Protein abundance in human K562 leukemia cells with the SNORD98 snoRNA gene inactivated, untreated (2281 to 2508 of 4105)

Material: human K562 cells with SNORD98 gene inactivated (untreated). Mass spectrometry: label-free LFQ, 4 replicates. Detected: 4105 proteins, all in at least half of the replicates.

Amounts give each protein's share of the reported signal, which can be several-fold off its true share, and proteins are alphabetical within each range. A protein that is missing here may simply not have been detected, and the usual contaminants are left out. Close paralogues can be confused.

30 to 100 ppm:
  ABCD3, ATP-binding cassette sub-family D member 3
  ABCF3, ATP-binding cassette sub-family F member 3
  ABHD16A, Phosphatidylserine lipase ABHD16A
  ACAD9, Complex I assembly factor ACAD9, mitochondrial
  ACTR1B, Beta-centractin
  ADPRS, ADP-ribosylhydrolase ARH3
  AGFG1, Arf-GAP domain and FG repeat-containing protein 1
  AGTRAP, Type-1 angiotensin II receptor-associated protein
  AHCTF1, Protein ELYS
  AKAP8, A-kinase anchor protein 8
  ALG5, Dolichyl-phosphate beta-glucosyltransferase
  ANKHD1, Ankyrin repeat and KH domain-containing protein 1
  ANKMY2, Ankyrin repeat and MYND domain-containing protein 2
  ANKRD28, Serine/threonine-protein phosphatase 6 regulatory ankyrin repeat subunit A
  AP2A2, AP-2 complex subunit alpha-2
  APMAP, Adipocyte plasma membrane-associated protein
  APOBEC3B, DNA dC->dU-editing enzyme APOBEC-3B
  APOOL, MICOS complex subunit MIC27
  ARHGDIB, Rho GDP-dissociation inhibitor 2
  ARL6IP4, ADP-ribosylation factor-like protein 6-interacting protein 4
  ARMT1, Damage-control phosphatase ARMT1
  ARRB1, Beta-arrestin-1
  ASF1A, Histone chaperone ASF1A
  ATP2B1, Plasma membrane calcium-transporting ATPase 1
  ATP5IF1, ATPase inhibitor, mitochondrial
  ATP6V0A1, V-type proton ATPase 116 kDa subunit a 1
  BCAT2, Branched-chain-amino-acid aminotransferase, mitochondrial
  BCL2L1, Bcl-2-like protein 1
  BCR, Breakpoint cluster region protein
  BID, BH3-interacting domain death agonist
  BUD23, 18S rRNA (guanine-N(7))-methyltransferase
  CCDC50, Coiled-coil domain-containing protein 50
  CCDC6, Coiled-coil domain-containing protein 6
  CCNK, Cyclin-K
  CD59, CD59 glycoprotein
  CDK9, Cyclin-dependent kinase 9
  CDKAL1, Threonylcarbamoyladenosine tRNA methylthiotransferase
  CFAP298, Cilia- and flagella-associated protein 298
  CHD1, Chromodomain-helicase-DNA-binding protein 1
  CHML, Rab proteins geranylgeranyltransferase component A 2
  CLPB, Mitochondrial disaggregase
  CMIP, C-Maf-inducing protein
  COA7, Cytochrome c oxidase assembly factor 7
  CREB1, Cyclic AMP-responsive element-binding protein 1
  CRYZL1, Quinone oxidoreductase-like protein 1
  CT45A3/CT45A1/CT45A2/…, Cancer/testis antigen family 45 member A3
  CT55, Cancer/testis antigen 55
  CTNNBL1, Beta-catenin-like protein 1
  CTPS2, CTP synthase 2
  CTR9, RNA polymerase-associated protein CTR9 homolog
  CUL2, Cullin-2
  CWC27, Spliceosome-associated protein CWC27 homolog
  DCTD, Deoxycytidylate deaminase
  DCTN6, Dynactin subunit 6
  DDX41, Probable ATP-dependent RNA helicase DDX41
  DHODH, Dihydroorotate dehydrogenase (quinone), mitochondrial
  DHPS, Deoxyhypusine synthase
  DHX16, Pre-mRNA-splicing factor ATP-dependent RNA helicase DHX16
  DOCK8, Dedicator of cytokinesis protein 8
  ECHDC1, Ethylmalonyl-CoA decarboxylase
  EEF1A2, Elongation factor 1-alpha 2
  EIF4E2, Eukaryotic translation initiation factor 4E type 2
  ELP4, Elongator complex protein 4
  EMC10, ER membrane protein complex subunit 10
  EMC2, ER membrane protein complex subunit 2
  EMC8, ER membrane protein complex subunit 8
  ERAL1, GTPase Era, mitochondrial
  ERAP1, Endoplasmic reticulum aminopeptidase 1
  ERI1, 3'-5' exoribonuclease 1
  EXOSC5, Exosome complex component RRP46
  FAM120A, Constitutive coactivator of PPAR-gamma-like protein 1
  FAM50A, Protein FAM50A
  FDFT1, Squalene synthase
  FLAD1, FAD synthase
  FN3K, Fructosamine-3-kinase
  FNTA, Protein farnesyltransferase/geranylgeranyltransferase type-1 subunit alpha
  FOXK1, Forkhead box protein K1
  FOXRED1, FAD-dependent oxidoreductase domain-containing protein 1
  GNAI2, Guanine nucleotide-binding protein G(i) subunit alpha-2
  GNAQ, Guanine nucleotide-binding protein G(q) subunit alpha
  GNL3L, Guanine nucleotide-binding protein-like 3-like protein
  GNS, N-acetylglucosamine-6-sulfatase
  GPD2, Glycerol-3-phosphate dehydrogenase, mitochondrial
  GRAP2, GRB2-related adapter protein 2
  GRPEL1, GrpE protein homolog 1, mitochondrial
  GSE1, Genetic suppressor element 1
  GSK3A, Glycogen synthase kinase-3 alpha
  GTF2E1, General transcription factor IIE subunit 1
  GTF2H1, General transcription factor IIH subunit 1
  HAX1, HCLS1-associated protein X-1
  HDAC6, Protein deacetylase HDAC6
  HDDC2, 5'-deoxynucleotidase HDDC2
  HERC1, Probable E3 ubiquitin-protein ligase HERC1
  HERC2, E3 ubiquitin-protein ligase HERC2
  HIGD1A, HIG1 domain family member 1A, mitochondrial
  HPF1, Histone PARylation factor 1
  HSD17B12, Very-long-chain 3-oxoacyl-CoA reductase
  HSPBP1, Hsp70-binding protein 1
  IDI1, Isopentenyl-diphosphate Delta-isomerase 1
  IRF3, Interferon regulatory factor 3
  KEAP1, Kelch-like ECH-associated protein 1
  KGD4, Alpha-ketoglutarate dehydrogenase component 4
  KNTC1, Kinetochore-associated protein 1
  LAMTOR2, Ragulator complex protein LAMTOR2
  LDB1, LIM domain-binding protein 1
  LIMA1, LIM domain and actin-binding protein 1
  LIN28B, Protein lin-28 homolog B
  LPCAT1, Lysophosphatidylcholine acyltransferase 1
  LSM14B, Protein LSM14 homolog B
  LYPLA2, Acyl-protein thioesterase 2
  MACROD1, ADP-ribose glycohydrolase MACROD1
  MAP4K4, non-specific serine/threonine protein kinase
  MARCHF5, E3 ubiquitin-protein ligase MARCHF5
  MAVS, Mitochondrial antiviral-signaling protein
  MEAK7, MTOR-associated protein MEAK7
  MIPEP, Mitochondrial intermediate peptidase
  MMUT, Methylmalonyl-CoA mutase, mitochondrial
  MRPL13, Large ribosomal subunit protein uL13m
  MRPL16, Large ribosomal subunit protein uL16m
  MRPL24, Large ribosomal subunit protein uL24m
  MRPL46, Large ribosomal subunit protein mL46
  MRPL9, Large ribosomal subunit protein bL9m
  MRPS11, Small ribosomal subunit protein uS11m
  MRPS25, Small ribosomal subunit protein mS25
  MSI2, RNA-binding protein Musashi homolog 2
  MTCH1, Mitochondrial carrier homolog 1
  MTOR, Serine/threonine-protein kinase mTOR
  MYO18A, Unconventional myosin-XVIIIa
  NAA25, N-alpha-acetyltransferase 25, NatB auxiliary subunit
  NADK2, NAD kinase 2, mitochondrial
  NBEAL2, Neurobeachin-like protein 2
  NCKAP1, Nck-associated protein 1
  NDUFA4, Cytochrome c oxidase subunit NDUFA4
  NDUFB3, NADH dehydrogenase [ubiquinone] 1 beta subcomplex subunit 3
  NDUFB9, NADH dehydrogenase [ubiquinone] 1 beta subcomplex subunit 9
  NELFE, Negative elongation factor E
  NIPSNAP1, Protein NipSnap homolog 1
  NIPSNAP2, Protein NipSnap homolog 2
  NOSIP, Nitric oxide synthase-interacting protein
  NT5C, 5'(3')-deoxyribonucleotidase, cytosolic type
  NUBP1, Cytosolic Fe-S cluster assembly factor NUBP1
  NUP188, Nucleoporin NUP188
  OGA, Protein O-GlcNAcase
  OPLAH, 5-oxoprolinase
  ORC4, Origin recognition complex subunit 4
  PCID2, PCI domain-containing protein 2
  PDLIM4, PDZ and LIM domain protein 4
  PDS5B, Sister chromatid cohesion protein PDS5 homolog B
  PEF1, Peflin
  PIGS, GPI-anchor transamidase component PIGS
  PISD, Phosphatidylserine decarboxylase proenzyme, mitochondrial
  PKMYT1, Membrane-associated tyrosine- and threonine-specific cdc2-inhibitory kinase
  PKN1, Serine/threonine-protein kinase N1
  PLOD1, Procollagen-lysine,2-oxoglutarate 5-dioxygenase 1
  PLS1, Plastin-1
  POLB, DNA polymerase beta
  POLD1, DNA polymerase delta catalytic subunit
  POLR2G, DNA-directed RNA polymerase II subunit RPB7
  PPP1R10, Serine/threonine-protein phosphatase 1 regulatory subunit 10
  PPP1R7, Protein phosphatase 1 regulatory subunit 7
  PPP1R9B, Neurabin-2
  PRCC, Proline-rich protein PRCC
  PRUNE1, Exopolyphosphatase PRUNE1
  PSMD10, 26S proteasome non-ATPase regulatory subunit 10
  PSME2, Proteasome activator complex subunit 2
  PTP4A2/PTP4A1, Protein tyrosine phosphatase type IVA 2
  PURB, Transcriptional regulator protein Pur-beta
  QTRT2, Queuine tRNA-ribosyltransferase accessory subunit 2
  RAB5A, Ras-related protein Rab-5A
  RABL6, Rab-like protein 6
  RB1, Retinoblastoma-associated protein
  RBM34, RNA-binding protein 34
  RDH13, Retinol dehydrogenase 13
  RPS6KA1, Ribosomal protein S6 kinase alpha-1
  RPS6KB2, Ribosomal protein S6 kinase beta-2
  RRP7A, Ribosomal RNA-processing protein 7 homolog A
  RRP8, Ribosomal RNA-processing protein 8
  RUFY1, RUN and FYVE domain-containing protein 1
  SAMHD1, Deoxynucleoside triphosphate triphosphohydrolase SAMHD1
  SCAMP1, Secretory carrier-associated membrane protein 1
  SELENOI, Ethanolaminephosphotransferase 1
  SEPTIN6, Septin-6
  SHPK, Sedoheptulokinase
  SIGMAR1, Sigma non-opioid intracellular receptor 1
  SLAIN2, SLAIN motif-containing protein 2
  SLC1A4, Neutral amino acid transporter A
  SLC25A12, Electrogenic aspartate/glutamate antiporter SLC25A12, mitochondrial
  SLC38A5, Sodium-coupled neutral amino acid transporter 5
  SMARCAD1, SWI/SNF-related matrix-associated actin-dependent regulator of chromatin subfamily A containing DEAD/H box 1
  SMARCD2, SWI/SNF-related matrix-associated actin-dependent regulator of chromatin subfamily D member 2
  SMG1, Serine/threonine-protein kinase SMG1
  SMN1, Survival motor neuron protein
  SNX27, Sorting nexin-27
  SNX6, Sorting nexin-6
  SPR, Sepiapterin reductase
  STUB1, E3 ubiquitin-protein ligase CHIP
  STX5, Syntaxin-5
  STXBP3, Syntaxin-binding protein 3
  SYAP1, Synapse-associated protein 1
  TACO1, Translational activator of cytochrome c oxidase 1
  TEX10, Testis-expressed protein 10
  TFIP11, Tuftelin-interacting protein 11
  THG1L, Probable tRNA(His) guanylyltransferase
  TKFC, Triokinase/FMN cyclase
  TMBIM1, Protein lifeguard 3
  TMED4, Transmembrane emp24 domain-containing protein 4
  TMUB1, Transmembrane and ubiquitin-like domain-containing protein 1
  TMX2, Thioredoxin-related transmembrane protein 2
  TNIK, TRAF2 and NCK-interacting protein kinase
  TOP3B, DNA topoisomerase 3-beta-1
  TRMT6, tRNA (adenine(58)-N(1))-methyltransferase non-catalytic subunit TRM6
  TRNT1, CCA tRNA nucleotidyltransferase 1, mitochondrial
  TRPV2, Transient receptor potential cation channel subfamily V member 2
  TXNDC9, Thioredoxin domain-containing protein 9
  TXNIP, Thioredoxin-interacting protein
  UBE2S, Ubiquitin-conjugating enzyme E2 S
  UBL4A, Ubiquitin-like protein 4A
  UCK2, Uridine-cytidine kinase 2
  URB1, Nucleolar pre-ribosomal-associated protein 1
  VBP1, Prefoldin subunit 3
  WBP2, WW domain-binding protein 2
  XPO4, Exportin-4
  YARS2, Tyrosine--tRNA ligase, mitochondrial
  YME1L1, ATP-dependent zinc metalloprotease YME1L1
  YRDC, Threonylcarbamoyl-AMP synthase
  YTHDC1, YTH domain-containing protein 1
  ZNF512, Zinc finger protein 512
  ZW10, Centromere/kinetochore protein zw10 homolog